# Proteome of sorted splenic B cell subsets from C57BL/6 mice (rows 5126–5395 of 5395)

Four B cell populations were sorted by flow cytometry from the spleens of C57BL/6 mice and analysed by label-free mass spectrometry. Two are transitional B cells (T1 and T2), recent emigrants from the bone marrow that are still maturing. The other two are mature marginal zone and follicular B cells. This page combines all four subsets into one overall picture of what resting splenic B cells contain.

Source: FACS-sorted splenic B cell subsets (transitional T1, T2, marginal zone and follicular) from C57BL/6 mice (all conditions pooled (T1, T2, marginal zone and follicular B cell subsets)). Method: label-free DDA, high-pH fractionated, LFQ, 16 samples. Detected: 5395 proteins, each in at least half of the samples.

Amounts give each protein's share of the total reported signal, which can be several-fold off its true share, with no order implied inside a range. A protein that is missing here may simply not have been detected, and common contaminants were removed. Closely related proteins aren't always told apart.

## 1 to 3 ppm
Aars2, Alanine--tRNA ligase, mitochondrial
Abcc4, ATP-binding cassette sub-family C member 4
Aff1, AF4/FMR2 family member 1
Afg1l, AFG1-like ATPase
Alpl, Alkaline phosphatase, tissue-nonspecific isozyme
Ambra1, Activating molecule in BECN1-regulated autophagy protein 1
Ankib1, Ankyrin repeat and IBR domain-containing protein 1
Ankrd54, Ankyrin repeat domain-containing protein 54
Ap4b1, AP-4 complex subunit beta-1
Ap4e1, AP-4 complex subunit epsilon-1
Ap4s1, AP-4 complex subunit sigma-1
Aph1a, Gamma-secretase subunit APH-1A
Apobec1, C->U-editing enzyme APOBEC-1
Arap2, Arf-GAP with Rho-GAP domain, ANK repeat and PH domain-containing protein 2
Arel1, Apoptosis-resistant E3 ubiquitin protein ligase 1
Asb3, Ankyrin repeat and SOCS box protein 3
Atxn1l, Ataxin-1-like
Aven, Cell death regulator Aven
B4galt1, Beta-1,4-galactosyltransferase 1
Bnip2, BCL2/adenovirus E1B 19 kDa protein-interacting protein 2
Bnip3l, BCL2/adenovirus E1B 19 kDa protein-interacting protein 3-like
Bpnt2, Golgi-resident adenosine 3',5'-bisphosphate 3'-phosphatase
Braf, Serine/threonine-protein kinase B-raf
Btrc, F-box/WD repeat-containing protein 1A
C2cd3, C2 domain-containing protein 3
C3, Complement C3
Cbx6, Chromobox protein homolog 6
Ccdc174, Coiled-coil domain-containing protein 174
Ccdc69, Coiled-coil domain-containing protein 69
Cdc37l1, Hsp90 co-chaperone Cdc37-like 1
Cdpf1, Cysteine-rich DPF motif domain-containing protein 1
Ceacam2, Cell adhesion molecule CEACAM2
Cenpi, Centromere protein I
Cenpp, Centromere protein P
Cenpq, Centromere protein Q
Cenpt, Centromere protein T
Cep78, Centrosomal protein of 78 kDa
Cep95, Centrosomal protein of 95 kDa
Cers5, Ceramide synthase 5
Chtf18, Chromosome transmission fidelity protein 18 homolog
Ciao2a, Cytosolic iron-sulfur assembly component 2A
Cib1, Calcium and integrin-binding protein 1
Coq8b, Atypical kinase COQ8B, mitochondrial
Cox11, Cytochrome c oxidase assembly protein COX11, mitochondrial
Cox16, Cytochrome c oxidase assembly protein COX16 homolog, mitochondrial
Cradd, Death domain-containing protein CRADD
Crlf2, Cytokine receptor-like factor 2
Cyp51a1, Lanosterol 14-alpha demethylase
D3Ertd751e, UPF0462 protein C4orf33 homolog
Ddb2, DNA damage-binding protein 2
Dennd11, DENN domain-containing protein 11
Dennd1a, DENN domain-containing protein 1A
Dmac2l, ATP synthase subunit s, mitochondrial
Dnajc21, DnaJ homolog subfamily C member 21
Dnase2, Deoxyribonuclease-2-alpha
Dolpp1, Dolichyldiphosphatase 1
Dph6, Diphthine--ammonia ligase
Dvl2, Segment polarity protein dishevelled homolog DVL-2
Dym, Dymeclin
Edem3, ER degradation-enhancing alpha-mannosidase-like protein 3
Enpp1, Ectonucleotide pyrophosphatase/phosphodiesterase family member 1
Etv6, Transcription factor ETV6
Fam76a, Protein FAM76A
Fbxo28, F-box only protein 28
Flywch1, FLYWCH-type zinc finger-containing protein 1
Foxp4, Forkhead box protein P4
Galns, N-acetylgalactosamine-6-sulfatase
Gemin2, Gem-associated protein 2
Ggact, Gamma-glutamylaminecyclotransferase
Glcci1, Glucocorticoid-induced transcript 1 protein
Gnaq, Guanine nucleotide-binding protein G(q) subunit alpha
Gpatch4, G patch domain-containing protein 4
Gpr107, Protein GPR107
Gpsm1, G-protein-signaling modulator 1
Gsdma/Gsdma2, Gasdermin-A
Hace1, E3 ubiquitin-protein ligase HACE1
Haus4, HAUS augmin-like complex subunit 4
Hcfc2, Host cell factor 2
Hdac4, Histone deacetylase 4
Helz, Probable helicase with zinc finger domain
Hemk2, Methyltransferase HEMK2
Hif1an, Hypoxia-inducible factor 1-alpha inhibitor
Hmgcs1, Hydroxymethylglutaryl-CoA synthase, cytoplasmic
Hsd17b7, 3-keto-steroid reductase/17-beta-hydroxysteroid dehydrogenase 7
Icmt, Protein-S-isoprenylcysteine O-methyltransferase
Idnk, Probable gluconokinase
Ifrd1, Interferon-related developmental regulator 1
Ift140, Intraflagellar transport protein 140 homolog
Ighmbp2, DNA-binding protein SMUBP-2
Ino80d, INO80 complex subunit D
Ireb2, Iron-responsive element-binding protein 2
Isoc2b, Isochorismatase domain-containing protein 2B
Kctd10, BTB/POZ domain-containing adapter for CUL3-mediated RhoA degradation protein 3
Kdm4a, Lysine-specific demethylase 4A
Kidins220, Kinase D-interacting substrate of 220 kDa
Klf3, Krueppel-like factor 3
Lin9, Protein lin-9 homolog
Lrrc14, Leucine-rich repeat-containing protein 14
Lrrc41, Leucine-rich repeat-containing protein 41
Lsm1, U6 snRNA-associated Sm-like protein LSm1
Ltv1, Protein LTV1 homolog
Mad2l1bp, MAD2L1-binding protein
Maf1, Repressor of RNA polymerase III transcription MAF1 homolog
Man1b1, Endoplasmic reticulum mannosyl-oligosaccharide 1,2-alpha-mannosidase
Mapk11, Mitogen-activated protein kinase 11
Mapk8, Mitogen-activated protein kinase 8
Marf1, Meiosis regulator and mRNA stability factor 1
Mast3, Microtubule-associated serine/threonine-protein kinase 3
Matk, Megakaryocyte-associated tyrosine-protein kinase
Mbnl3, Muscleblind-like protein 3
Med31, Mediator of RNA polymerase II transcription subunit 31
Mlf2, Myeloid leukemia factor 2
Mllt3, Protein AF-9
Mlx, Max-like protein X
Morf4l2, Mortality factor 4-like protein 2
Mppe1, Metallophosphoesterase 1
Mprip, Myosin phosphatase Rho-interacting protein
Mrpl51, Large ribosomal subunit protein mL51
Mto1, 5-taurinomethyluridine-[tRNA] synthase subunit MTO1, mitochondrial
Mus81, Structure-specific endonuclease subunit MUS81
Mysm1, Deubiquitinase MYSM1
Mzt2, Mitotic-spindle organizing protein 2
Nab1, NGFI-A-binding protein 1
Nadk, NAD kinase
Nagpa, N-acetylglucosamine-1-phosphodiester alpha-N-acetylglucosaminidase
Natd1, Protein NATD1
Ndufv3, NADH dehydrogenase [ubiquinone] flavoprotein 3, mitochondrial
Necap1, Adaptin ear-binding coat-associated protein 1
Nfic, Nuclear factor 1 C-type
Nfkbid, NF-kappa-B inhibitor delta
Nmnat1, Nicotinamide/nicotinic acid mononucleotide adenylyltransferase 1
Nudt18, 8-oxo-dGDP phosphatase NUDT18
Nudt4/Nudt11/Nudt10, Diphosphoinositol polyphosphate phosphohydrolase 2
Nudt7, Peroxisomal coenzyme A diphosphatase NUDT7
Ofd1, Centriole and centriolar satellite protein OFD1
Patz1, POZ (BTB) and AT hook-containing zinc finger 1
Pbxip1, Pre-B-cell leukemia transcription factor-interacting protein 1
Pced1b, PC-esterase domain-containing protein 1B
Pdp2, [Pyruvate dehydrogenase [acetyl-transferring]]-phosphatase 2, mitochondrial
Pfn2, Profilin-2
Phkb, Phosphorylase b kinase regulatory subunit beta
Pigb, GPI alpha-1,2-mannosyltransferase 3
Pigx, GPI alpha-1,4-mannosyltransferase I, stabilizing subunit
Pitpnm2, Membrane-associated phosphatidylinositol transfer protein 2
Pknox1, Homeobox protein PKNOX1
Pla2g15, Lysosomal phospholipase A and acyltransferase
Pld3, 5'-3' exonuclease PLD3
Pms1, PMS1 homolog 1, mismatch repair system component
Pmvk, Phosphomevalonate kinase
Pnkd, Probable thioesterase PNKD
Pnpla6, Patatin-like phospholipase domain-containing protein 6
Polr1h, DNA-directed RNA polymerase I subunit RPA12
Polr3e, DNA-directed RNA polymerase III subunit RPC5
Prkx, cAMP-dependent protein kinase catalytic subunit PRKX
Ptar1, Protein prenyltransferase alpha subunit repeat containing 1
Ptcd1, Pentatricopeptide repeat-containing protein 1, mitochondrial
Q5XFZ0, UPF0711 protein C18orf21 homolog
Q8BGC1, UPF0489 protein C5orf22 homolog
Rab28, Ras-related protein Rab-28
Rab31, Ras-related protein Rab-31
Rabggtb, Geranylgeranyl transferase type-2 subunit beta
Rabl3, Rab-like protein 3
Rbm15b, Putative RNA-binding protein 15B
Rbsn, Rabenosyn-5
Rcbtb1, RCC1 and BTB domain-containing protein 1
Rcbtb2, RCC1 and BTB domain-containing protein 2
Rcc1l, RCC1-like G exchanging factor-like protein
Rce1, CAAX prenyl protease 2
Relch, RAB11-binding protein RELCH
Retreg2, Reticulophagy regulator 2
Rfx7, DNA-binding protein RFX7
Rgs18, Regulator of G-protein signaling 18
Ric1, Guanine nucleotide exchange factor subunit RIC1
Riok3, Serine/threonine-protein kinase RIO3
Rnase6, Ribonuclease K6
Rnaset2b/Rnaset2a, Ribonuclease T2-B
Rnf170, E3 ubiquitin-protein ligase RNF170
Rnf220, E3 ubiquitin-protein ligase Rnf220
Samd1, Sterile alpha motif domain-containing protein 1
Sco2, Protein SCO2 homolog, mitochondrial
Sdhaf2, Succinate dehydrogenase assembly factor 2, mitochondrial
Sgsh, Heparan N-sulfatase
Sigirr, Single Ig IL-1-related receptor
Sigmar1, Sigma non-opioid intracellular receptor 1
Sik3, Serine/threonine-protein kinase SIK3
Slamf1, Signaling lymphocytic activation molecule
Slc25a45, Solute carrier family 25 member 45
Slc29a1, Equilibrative nucleoside transporter 1
Slc35b2, Adenosine 3'-phospho 5'-phosphosulfate transporter 1
Slc35e1, Solute carrier family 35 member E1
Slc38a1, Sodium-coupled neutral amino acid symporter 1
Slc4a2, Anion exchange protein 2
Slc4a7, Sodium bicarbonate cotransporter 3
Slc9a6, Sodium/hydrogen exchanger 6
Slx4, Structure-specific endonuclease subunit SLX4
Smn1, Survival motor neuron protein
Snx25, Sorting nexin-25
Sp4, Transcription factor Sp4
Spata13, Spermatogenesis-associated protein 13
Spata6, Spermatogenesis-associated protein 6
Spns1, Protein spinster homolog 1
St3gal1, CMP-N-acetylneuraminate-beta-galactosamide-alpha-2,3-sialyltransferase 1
Stk38l, Serine/threonine-protein kinase 38-like
Strada, STE20-related kinase adapter protein alpha
Sumf2, Inactive C-alpha-formylglycine-generating enzyme 2
Szt2, KICSTOR complex protein SZT2
Taf11, Transcription initiation factor TFIID subunit 11
Taf12, Transcription initiation factor TFIID subunit 12
Taok2, Serine/threonine-protein kinase TAO2
Tarbp2, RISC-loading complex subunit TARBP2
Tbc1d14, TBC1 domain family member 14
Tbc1d25, TBC1 domain family member 25
Tbrg1, Transforming growth factor beta regulator 1
Telo2, Telomere length regulation protein TEL2 homolog
Tgm2, Protein-glutamine gamma-glutamyltransferase 2
Thap1, THAP domain-containing protein 1
Them4, Acyl-coenzyme A thioesterase THEM4
Timeless, Protein timeless homolog
Timmdc1, Complex I assembly factor TIMMDC1, mitochondrial
Tmc6, Transmembrane channel-like protein 6
Tmem260, Protein O-mannosyl-transferase TMEM260
Tnk2, Activated CDC42 kinase 1
Tnrc6b, Trinucleotide repeat-containing gene 6B protein
Top3a, DNA topoisomerase 3-alpha
Tor1aip2, Torsin-1A-interacting protein 2
Tpst1, Protein-tyrosine sulfotransferase 1
Trappc14, Trafficking protein particle complex subunit 14
Triobp, TRIO and F-actin-binding protein
Trmt10a, tRNA methyltransferase 10 homolog A
Ttc14, Tetratricopeptide repeat protein 14
Ttc39b, Tetratricopeptide repeat protein 39B
Txnip, Thioredoxin-interacting protein
Tyw5, tRNA wybutosine-synthesizing protein 5
Ube2g2, Ubiquitin-conjugating enzyme E2 G2
Ubl7, Ubiquitin-like protein 7
Usp12, Ubiquitin carboxyl-terminal hydrolase 12
Utrn, Utrophin
Vps26b, Vacuolar protein sorting-associated protein 26B
Wdr45, WD repeat domain phosphoinositide-interacting protein 4
Wdr47, WD repeat-containing protein 47
Zc3h7a, Zinc finger CCCH type containing 7 A
Zcchc7, Zinc finger CCHC domain-containing protein 7
Zcrb1, Zinc finger CCHC-type and RNA-binding motif-containing protein 1
Zdhhc5, Palmitoyltransferase ZDHHC5
Zfyve19, Abscission/NoCut checkpoint regulator
Znf24, Zinc finger protein 24
Znf330, Zinc finger protein 330
Znf639, Zinc finger protein 639
Zswim8, Zinc finger SWIM domain-containing protein 8
Zwint, Outer kinetochore KNL1 complex subunit ZWINT

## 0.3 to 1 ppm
Acad11, Acyl-CoA dehydrogenase family member 11
Ddx28, Probable ATP-dependent RNA helicase DDX28
Eif1b, Eukaryotic translation initiation factor 1b
Hbp1, HMG box-containing protein 1
Kdm7a, Lysine-specific demethylase 7A
Kmt5a, N-lysine methyltransferase KMT5A
Kptn, KICSTOR complex protein kaptin
Lsm14b, Protein LSM14 homolog B
Map3k8, Mitogen-activated protein kinase kinase kinase 8
Mrtfa, Myocardin-related transcription factor A
Nr1h2/Nr1h3, Oxysterols receptor LXR-beta
Nthl1, Endonuclease III-like protein 1
Rgl2, Ral guanine nucleotide dissociation stimulator-like 2
Rit1, GTP-binding protein Rit1
Rogdi, Protein rogdi homolog
Sf3b5, Splicing factor 3B subunit 5
Slc27a1, Long-chain fatty acid transport protein 1
Spryd3, SPRY domain containing 3
Zdhhc21, Palmitoyltransferase ZDHHC21
Znf146, Zinc finger protein OZF